## Gallus gallus cRPS11 (40S ribosomal protein S11)

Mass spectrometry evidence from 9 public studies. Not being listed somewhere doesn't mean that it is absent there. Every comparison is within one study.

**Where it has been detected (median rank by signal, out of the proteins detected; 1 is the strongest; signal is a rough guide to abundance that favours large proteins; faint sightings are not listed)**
• chondrogenic micromass culture; rank 56 of 5900 (1 study)
• midbrain; rank 98 of 5800 (1 study)
• bursa of Fabricius (Gallus gallus with Reticuloendotheliosis virus); rank 220 of 5600 (1 study)
• liver; rank 260 of 3300 (2 studies, 160 to 360)
• skeletal muscle; rank 160 of 1000 (1 study)
• embryonic fibroblasts; rank 300 of 2300 (1 study)
• DT40 cells; rank 540 of 6100 (1 study)
• brain; rank 620 of 6300 (1 study)
• breast muscle; rank 350 of 1300 (1 study)